**APZ42_017480 (Chitin deacetylase 9), Daphnia magna**

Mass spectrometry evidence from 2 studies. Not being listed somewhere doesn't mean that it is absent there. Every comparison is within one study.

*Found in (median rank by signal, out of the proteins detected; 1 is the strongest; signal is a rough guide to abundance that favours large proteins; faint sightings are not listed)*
gut: rank 430 of 5000 (1 study)
whole body: rank 1100 of 4400 (1 study)
whole organism: rank 1300 of 2300 (1 study)